Title: Heterogeneous nuclear ribonucleoprotein K, isoform A (bl), Drosophila melanogaster [A1ZBW1]

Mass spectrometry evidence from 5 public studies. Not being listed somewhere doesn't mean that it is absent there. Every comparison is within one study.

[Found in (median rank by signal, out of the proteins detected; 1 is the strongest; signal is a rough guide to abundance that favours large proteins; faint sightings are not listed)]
  head; #1000 of 5300 (1 study)
  S2R+ cells; #910 of 4200 (1 study)
  whole body; #1600 of 3100 (1 study)
  midgut; #1700 of 2400 (1 study)

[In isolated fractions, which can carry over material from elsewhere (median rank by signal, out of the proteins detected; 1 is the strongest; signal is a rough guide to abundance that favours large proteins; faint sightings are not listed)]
  L2-4 cells, soluble nuclear extract; #350 of 3800 (1 study)
  L2-4 cells, chromatin; #410 of 3400 (1 study)
  L2-4 cells, final pellet; #940 of 3300 (1 study)
  L2-4 cells, membranes; #1100 of 3900 (1 study)

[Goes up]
  0 h RPF vs -4 h RPF [midguts of w1118 Drosophila melanogaster animals]: 2.1x (n=4)